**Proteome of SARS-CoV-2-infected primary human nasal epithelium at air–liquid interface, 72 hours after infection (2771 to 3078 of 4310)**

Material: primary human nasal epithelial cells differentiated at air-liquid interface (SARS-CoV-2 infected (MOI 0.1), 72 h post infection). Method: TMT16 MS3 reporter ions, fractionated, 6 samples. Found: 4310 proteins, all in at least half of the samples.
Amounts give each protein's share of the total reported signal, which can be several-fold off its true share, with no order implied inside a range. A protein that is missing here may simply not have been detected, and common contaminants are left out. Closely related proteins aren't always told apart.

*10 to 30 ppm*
Gene	Accession	Protein name
AARSD1	Q9BTE6	Alanyl-tRNA editing protein Aarsd1
ABCB6	Q9NP58	ATP-binding cassette sub-family B member 6
ABHD6	Q9BV23	Monoacylglycerol lipase ABHD6
ABR	Q12979	Active breakpoint cluster region-related protein
ACAD11	Q709F0	Acyl-CoA dehydrogenase family member 11
ACBD5	Q5T8D3	Acyl-CoA-binding domain-containing protein 5
ADAM28	Q9UKQ2	Disintegrin and metalloproteinase domain-containing protein 28
ADPGK	Q9BRR6	ADP-dependent glucokinase
AGFG1	P52594	Arf-GAP domain and FG repeat-containing protein 1
AK4	P27144	Adenylate kinase 4, mitochondrial
AKAP10	O43572	A-kinase anchor protein 10, mitochondrial
ALDH1L1	O75891	Cytosolic 10-formyltetrahydrofolate dehydrogenase
ALG5	Q9Y673	Dolichyl-phosphate beta-glucosyltransferase
ALMS1	Q8TCU4	Centrosome-associated protein ALMS1
ANKRD35	Q8N283	Ankyrin repeat domain-containing protein 35
ANKRD42	Q8N9B4	Ankyrin repeat domain-containing protein 42
ANO6	Q4KMQ2	Anoctamin-6
ANXA9	O76027	Annexin A9
AQR	O60306	RNA helicase aquarius
ARHGEF7	Q14155	Rho guanine nucleotide exchange factor 7
ARID1A	O14497	AT-rich interactive domain-containing protein 1A
ASPSCR1	Q9BZE9	Tether containing UBX domain for GLUT4
ATXN2	Q99700	Ataxin-2
BABAM1	Q9NWV8	BRISC and BRCA1-A complex member 1
BAD	Q92934	Bcl2-associated agonist of cell death
BAG1	Q99933	BAG family molecular chaperone regulator 1
BCAR1	P56945	Breast cancer anti-estrogen resistance protein 1
BICDL2	A1A5D9	BICD family-like cargo adapter 2
BID	P55957	BH3-interacting domain death agonist
BRCC3	P46736	Lys-63-specific deubiquitinase BRCC36
BTF3L4	Q96K17	Transcription factor BTF3 homolog 4
C2orf49	Q9BVC5	Ashwin
CALD1	Q05682	Caldesmon
CASP7	P55210	Caspase-7
CCDC134	Q9H6E4	Coiled-coil domain-containing protein 134
CCDC86	Q9H6F5	Coiled-coil domain-containing protein 86
CCDC93	Q567U6	Coiled-coil domain-containing protein 93
CD2BP2	O95400	CD2 antigen cytoplasmic tail-binding protein 2
CD82	P27701	CD82 antigen
CELSR1	Q9NYQ6	Cadherin EGF LAG seven-pass G-type receptor 1
CEP57	Q86XR8	Centrosomal protein of 57 kDa
CFAP100	Q494V2	Cilia- and flagella-associated protein 100
CFAP107	Q8N1D5	Cilia- and flagella-associated protein 107
CFAP43	Q8NDM7	Cilia- and flagella-associated protein 43
CFAP44	Q96MT7	Cilia- and flagella-associated protein 44
CFAP96	A7E2U8	Cilia-and flagella-associated protein 96
CFAP97	Q9P2B7	Cilia- and flagella-associated protein 97
CFDP1	Q9UEE9	Craniofacial development protein 1
CHLSN	Q9BRJ6	Protein cholesin
CIAO1	O76071	Probable cytosolic iron-sulfur protein assembly protein CIAO1
CLASP2	O75122	CLIP-associating protein 2
CLN5	O75503	Bis(monoacylglycero)phosphate synthase CLN5
CLYBL	Q8N0X4	Citramalyl-CoA lyase, mitochondrial
COG4	Q9H9E3	Conserved oligomeric Golgi complex subunit 4
COG8	Q96MW5	Conserved oligomeric Golgi complex subunit 8
COMMD6	Q7Z4G1	COMM domain-containing protein 6
CORO2A	Q92828	Coronin-2A
CRNKL1	Q9BZJ0	Crooked neck-like protein 1
CSK	P41240	Tyrosine-protein kinase CSK
CSPP1	Q1MSJ5	Centrosome and spindle pole-associated protein 1
CST3	P01034	Cystatin-C
CTR9	Q6PD62	RNA polymerase-associated protein CTR9 homolog
DDB2	Q92466	DNA damage-binding protein 2
DGKZ	Q13574	Diacylglycerol kinase zeta
DNAI4	Q5VTH9	Dynein axonemal intermediate chain 4
DNAJC1	Q96KC8	DnaJ homolog subfamily C member 1
DNAJC13	O75165	DnaJ homolog subfamily C member 13
DNAJC19	Q96DA6	Mitochondrial import inner membrane translocase subunit TIM14
DOCK7	Q96N67	Dedicator of cytokinesis protein 7
DPYSL3	Q14195	Dihydropyrimidinase-related protein 3
DTYMK	P23919	Thymidylate kinase
EBP	Q15125	3-beta-hydroxysteroid-Delta(8),Delta(7)-isomerase
ECE1	P42892	Endothelin-converting enzyme 1
EFCAB7	A8K855	EF-hand calcium-binding domain-containing protein 7
EFEMP1	Q12805	EGF-containing fibulin-like extracellular matrix protein 1
EIF1/EIF1B	P41567	Eukaryotic translation initiation factor 1
EIF2B5	Q13144	Translation initiation factor eIF2B subunit epsilon
EIF3G	O75821	Eukaryotic translation initiation factor 3 subunit G
EIF4G3	O43432	Eukaryotic translation initiation factor 4 gamma 3
EMC10	Q5UCC4	ER membrane protein complex subunit 10
EML3	Q32P44	Echinoderm microtubule-associated protein-like 3
EPHB2	P29323	Ephrin type-B receptor 2
EXOSC10	Q01780	Exosome complex component 10
FADS2	O95864	Acyl-CoA 6-desaturase
FAM107B	Q9H098	Protein FAM107B
FAS	P25445	Tumor necrosis factor receptor superfamily member 6
FBXO2	Q9UK22	F-box only protein 2
FEN1	P39748	Flap endonuclease 1
FGGY	Q96C11	FGGY carbohydrate kinase domain-containing protein
FKBP2	P26885	Peptidyl-prolyl cis-trans isomerase FKBP2
FLYWCH2	Q96CP2	FLYWCH family member 2
FRK	P42685	Tyrosine-protein kinase FRK
FTSJ3	Q8IY81	pre-rRNA 2'-O-ribose RNA methyltransferase FTSJ3
GAL3ST2	Q9H3Q3	Galactose-3-O-sulfotransferase 2
GALNT4	Q8N4A0	Polypeptide N-acetylgalactosaminyltransferase 4
GAMT	Q14353	Guanidinoacetate N-methyltransferase
GATAD2A	Q86YP4	Transcriptional repressor p66-alpha
GATB	O75879	Glutamyl-tRNA(Gln) amidotransferase subunit B, mitochondrial
GLYR1	Q49A26	Cytokine-like nuclear factor N-PAC
GPHN	Q9NQX3	Gephyrin
GRIPAP1	Q4V328	GRIP1-associated protein 1
GRWD1	Q9BQ67	Glutamate-rich WD repeat-containing protein 1
GSDMB	Q8TAX9	Gasdermin-B
GSDMD	P57764	Gasdermin-D
GSK3A	P49840	Glycogen synthase kinase-3 alpha
GTF2F1	P35269	General transcription factor IIF subunit 1
GTF2F2	P13984	General transcription factor IIF subunit 2
GTPBP4	Q9BZE4	GTP-binding protein 4
HDAC6	Q9UBN7	Protein deacetylase HDAC6
HDHD5	Q9BXW7	Haloacid dehalogenase-like hydrolase domain-containing 5
HERC4	Q5GLZ8	Probable E3 ubiquitin-protein ligase HERC4
HMOX2	P30519	Heme oxygenase 2
HSPA14	Q0VDF9	Heat shock 70 kDa protein 14
HTATIP2	Q9BUP3	Protein HTATIP2
HTRA2	O43464	Serine protease HTRA2, mitochondrial
IGFBP2	P18065	Insulin-like growth factor-binding protein 2
IMPACT	Q9P2X3	Protein IMPACT
IQCG	Q9H095	Dynein regulatory complex protein 9
ISG20	Q96AZ6	Interferon-stimulated gene 20 kDa protein
ITPA	Q9BY32	Inosine triphosphate pyrophosphatase
KCMF1	Q9P0J7	E3 ubiquitin-protein ligase KCMF1
KDSR	Q06136	3-ketodihydrosphingosine reductase
KIAA0930	Q6ICG6	Uncharacterized protein KIAA0930
KLC2	Q9H0B6	Kinesin light chain 2
KLK10	O43240	Kallikrein-10
LARP7	Q4G0J3	La-related protein 7
LCA5	Q86VQ0	Lebercilin
LEMD2	Q8NC56	LEM domain-containing protein 2
LGMN	Q99538	Legumain
LSM3	P62310	U6 snRNA-associated Sm-like protein LSm3
LYPD3	O95274	Ly6/PLAUR domain-containing protein 3
MACROD1	Q9BQ69	ADP-ribose glycohydrolase MACROD1
MAD1L1	Q9Y6D9	Mitotic spindle assembly checkpoint protein MAD1
MAGT1	Q9H0U3	Dolichyl-diphosphooligosaccharide--protein glycosyltransferase subunit MAGT1
MAN2B2	Q9Y2E5	Epididymis-specific alpha-mannosidase
MAP2	P11137	Microtubule-associated protein 2
MAPK14	Q16539	Mitogen-activated protein kinase 14
MARK2	Q7KZI7	Serine/threonine-protein kinase MARK2
MBP	P02686	Myelin basic protein
MEAK7	Q6P9B6	MTOR-associated protein MEAK7
METAP1	P53582	Methionine aminopeptidase 1
MFAP1	P55081	Microfibrillar-associated protein 1
MIEN1	Q9BRT3	Migration and invasion enhancer 1
MINK1	Q8N4C8	Misshapen-like kinase 1
MLYCD	O95822	Malonyl-CoA decarboxylase, mitochondrial
MOB4	Q9Y3A3	MOB-like protein phocein
MOCS3	O95396	Adenylyltransferase and sulfurtransferase MOCS3
MROH1	Q8NDA8	Maestro heat-like repeat-containing protein family member 1
MRPL1	Q9BYD6	Large ribosomal subunit protein uL1m
MRPL13	Q9BYD1	Large ribosomal subunit protein uL13m
MRPL16	Q9NX20	Large ribosomal subunit protein uL16m
MRPL28	Q13084	Large ribosomal subunit protein bL28m
MRPL37	Q9BZE1	Large ribosomal subunit protein mL37
MRPS30	Q9NP92	Large ribosomal subunit protein mL65
MRPS7	Q9Y2R9	Small ribosomal subunit protein uS7m
MTM1	Q13496	Myotubularin
MTMR3	Q13615	Phosphatidylinositol-3,5-bisphosphate 3-phosphatase MTMR3
MTPN	P58546	Myotrophin
MVD	P53602	Diphosphomevalonate decarboxylase
NADK2	Q4G0N4	NAD kinase 2, mitochondrial
NAT1	P18440	Arylamine N-acetyltransferase 1
NCALD/HPCA/HPCAL1	P61601	Neurocalcin-delta
NCK1	P16333	SH2/SH3 adapter protein NCK1
NDC1	Q9BTX1	Nucleoporin NDC1
NECAP1	Q8NC96	Adaptin ear-binding coat-associated protein 1
NELFB	Q8WX92	Negative elongation factor B
NFS1	Q9Y697	Cysteine desulfurase
NFU1	Q9UMS0	NFU1 iron-sulfur cluster scaffold homolog, mitochondrial
NLRX1	Q86UT6	NLR family member X1
NPC1	O15118	NPC intracellular cholesterol transporter 1
NUB1	Q9Y5A7	NEDD8 ultimate buster 1
NUBPL	Q8TB37	Iron-sulfur cluster transfer protein NUBPL
NUDT14	O95848	Uridine diphosphate glucose pyrophosphatase NUDT14
NUP160	Q12769	Nuclear pore complex protein Nup160
NUP214	P35658	Nuclear pore complex protein Nup214
OGT	O15294	UDP-N-acetylglucosamine--peptide N-acetylglucosaminyltransferase 110 kDa subunit
OPA3	Q9H6K4	Optic atrophy 3 protein
PAF1	Q8N7H5	RNA polymerase II-associated factor 1 homolog
PAIP1	Q9H074	Polyadenylate-binding protein-interacting protein 1
PAIP2	Q9BPZ3	Polyadenylate-binding protein-interacting protein 2
PANK2	Q9BZ23	Pantothenate kinase 2, mitochondrial
PAPOLA	P51003	Poly(A) polymerase alpha
PARD3	Q8TEW0	Partitioning defective 3 homolog
PBXIP1	Q96AQ6	Pre-B-cell leukemia transcription factor-interacting protein 1
PDHX	O00330	Pyruvate dehydrogenase protein X component, mitochondrial
PDS5A	Q29RF7	Sister chromatid cohesion protein PDS5 homolog A
PDZD11	Q5EBL8	PDZ domain-containing protein 11
PEA15	Q15121	Astrocytic phosphoprotein PEA-15
PFDN4	Q9NQP4	Prefoldin subunit 4
PHKA1	P46020	Phosphorylase b kinase regulatory subunit alpha, skeletal muscle isoform
PIGK	Q92643	GPI-anchor transamidase
PKN2	Q16513	Serine/threonine-protein kinase N2
PLCD1	P51178	1-phosphatidylinositol 4,5-bisphosphate phosphodiesterase delta-1
PLXNB1	O43157	Plexin-B1
PMVK	Q15126	Phosphomevalonate kinase
PNP	P00491	Purine nucleoside phosphorylase
POFUT2	Q9Y2G5	GDP-fucose protein O-fucosyltransferase 2
POLR1C	O15160	DNA-directed RNA polymerases I and III subunit RPAC1
POLR2E	P19388	DNA-directed RNA polymerases I, II, and III subunit RPABC1
PPIG	Q13427	Peptidyl-prolyl cis-trans isomerase G
PPP1R21	Q6ZMI0	Protein phosphatase 1 regulatory subunit 21
PREB	Q9HCU5	Guanine nucleotide-exchange factor SEC12
PRPF4	O43172	U4/U6 small nuclear ribonucleoprotein Prp4
PRRC2A	P48634	Protein PRRC2A
PTDSS1	P48651	Phosphatidylserine synthase 1
PTER	Q96BW5	N-acetyltaurine hydrolase
RAB27B	O00194	Ras-related protein Rab-27B
RAB34	Q9BZG1	Ras-related protein Rab-34
RAB3GAP1	Q15042	Rab3 GTPase-activating protein catalytic subunit
RABGEF1	Q9UJ41	Rab5 GDP/GTP exchange factor
RALB	P11234	Ras-related protein Ral-B
RARS2	Q5T160	Probable arginine--tRNA ligase, mitochondrial
RBMS1	P29558	RNA-binding motif, single-stranded-interacting protein 1
RBX1	P62877	E3 ubiquitin-protein ligase RBX1
REL	Q04864	Proto-oncogene c-Rel
RELCH	Q9P260	RAB11-binding protein RELCH
RHOC	P08134	Rho-related GTP-binding protein RhoC
RIBC1	Q8N443	RIB43A-like with coiled-coils protein 1
RIC8A	Q9NPQ8	Chaperone Ric-8A
RINT1	Q6NUQ1	RAD50-interacting protein 1
RMDN3	Q96TC7	Regulator of microtubule dynamics protein 3
RNASEL	Q05823	2-5A-dependent ribonuclease
RNF20	Q5VTR2	E3 ubiquitin-protein ligase BRE1A
RNMT	O43148	mRNA cap guanine-N(7) methyltransferase
RP2	O75695	Protein XRP2
RPA2	P15927	Replication protein A 32 kDa subunit
RSU1	Q15404	Ras suppressor protein 1
SCO2	O43819	Protein SCO2 homolog, mitochondrial
SCYL2	Q6P3W7	SCY1-like protein 2
SDC4	P31431	Syndecan-4
SEC24D	O94855	Protein transport protein Sec24D
SEH1L	Q96EE3	Nucleoporin SEH1
SELENOH	Q8IZQ5	Selenoprotein H
SEPHS1	P49903	Selenide, water dikinase 1
SEPTIN6	Q14141	Septin-6
SERPINA3	P01011	Alpha-1-antichymotrypsin
SETD3	Q86TU7	Actin-histidine N-methyltransferase
SFXN2	Q96NB2	Sideroflexin-2
SIGMAR1	Q99720	Sigma non-opioid intracellular receptor 1
SLC25A20	O43772	Mitochondrial carnitine/acylcarnitine carrier protein
SLC35B2	Q8TB61	Adenosine 3'-phospho 5'-phosphosulfate transporter 1
SMARCD2	Q92925	SWI/SNF-related matrix-associated actin-dependent regulator of chromatin subfamily D member 2
SNW1	Q13573	SNW domain-containing protein 1
SNX4	O95219	Sorting nexin-4
SNX5	Q9Y5X3	Sorting nexin-5
SORBS2	O94875	Sorbin and SH3 domain-containing protein 2
SP1	P08047	Transcription factor Sp1
SP3	Q02447	Transcription factor Sp3
SPEF2	Q9C093	Sperm flagellar protein 2
SPRYD4	Q8WW59	SPRY domain-containing protein 4
SRA1	Q9HD15	Steroid receptor RNA activator 1
SRPRB	Q9Y5M8	Signal recognition particle receptor subunit beta
STAM2	O75886	Signal transducing adapter molecule 2
STK3/STK4	Q13188	Serine/threonine-protein kinase 3
STMND1	H3BQB6	Stathmin domain-containing protein 1
STRN	O43815	Striatin
STX12	Q86Y82	Syntaxin-12
SUGP2	Q8IX01	SURP and G-patch domain-containing protein 2
SYMPK	Q92797	Symplekin
SYNPO	Q8N3V7	Synaptopodin
TBC1D17	Q9HA65	TBC1 domain family member 17
TBC1D24	Q9ULP9	TBC1 domain family member 24
TC2N	Q8N9U0	Tandem C2 domains nuclear protein
TGFBI	Q15582	Transforming growth factor-beta-induced protein ig-h3
THNSL2	Q86YJ6	Threonine synthase-like 2
THUMPD3	Q9BV44	tRNA (guanine(6)-N(2))-methyltransferase THUMP3
TIA1	P31483	Cytotoxic granule associated RNA binding protein TIA1
TM9SF3	Q9HD45	Transmembrane 9 superfamily member 3
TMEM165	Q9HC07	Putative divalent cation/proton antiporter TMEM165
TMEM237	Q96Q45	Transmembrane protein 237
TMEM67	Q5HYA8	Meckelin
TMEM87A	Q8NBN3	Transmembrane protein 87A
TRAFD1	O14545	TRAF-type zinc finger domain-containing protein 1
TRAM1	Q15629	Translocating chain-associated membrane protein 1
TRAPPC3	O43617	Trafficking protein particle complex subunit 3
TRAPPC8	Q9Y2L5	Trafficking protein particle complex subunit 8
TRIOBP	Q9H2D6	TRIO and F-actin-binding protein
TRIP12	Q14669	E3 ubiquitin-protein ligase TRIP12
TSPAN13/TSPAN31	O95857	Tetraspanin-13
TTC12	Q9H892	Tetratricopeptide repeat protein 12
TTC39C	Q8N584	Tetratricopeptide repeat protein 39C
TUBG1/TUBG2	P23258	Tubulin gamma-1 chain
TWF2	Q6IBS0	Twinfilin-2
UBAC1	Q9BSL1	Ubiquitin-associated domain-containing protein 1
UBE3A	Q05086	Ubiquitin-protein ligase E3A
UBQLN1	Q9UMX0	Ubiquilin-1
UBXN6	Q9BZV1	UBX domain-containing protein 6
UCHL5	Q9Y5K5	Ubiquitin carboxyl-terminal hydrolase isozyme L5
UNC119B	A6NIH7	Protein unc-119 homolog B
UQCC1	Q9NVA1	Ubiquinol-cytochrome c reductase complex assembly factor 1
UQCC2	Q9BRT2	Ubiquinol-cytochrome c reductase complex assembly factor 2
USP47	Q96K76	Ubiquitin carboxyl-terminal hydrolase 47
VANGL1	Q8TAA9	Vang-like protein 1
VPS26B	Q4G0F5	Vacuolar protein sorting-associated protein 26B
VPS28	Q9UK41	Vacuolar protein sorting-associated protein 28 homolog
VPS33A	Q96AX1	Vacuolar protein sorting-associated protein 33A
VPS36	Q86VN1	Vacuolar protein-sorting-associated protein 36
VRK1	Q99986	Serine/threonine-protein kinase VRK1
VSNL1/HPCAL4	P62760	Visinin-like protein 1
VWA3A	A6NCI4	von Willebrand factor A domain-containing protein 3A
WASHC5	Q12768	WASH complex subunit 5
WDFY3	Q8IZQ1	WD repeat and FYVE domain-containing protein 3
WDR44	Q5JSH3	WD repeat-containing protein 44
WNT7B	P56706	Protein Wnt-7b
ZC3H4	Q9UPT8	Zinc finger CCCH domain-containing protein 4
ZCCHC8	Q6NZY4	Zinc finger CCHC domain-containing protein 8
ZNF428	Q96B54	Zinc finger protein 428
ZW10	O43264	Centromere/kinetochore protein zw10 homolog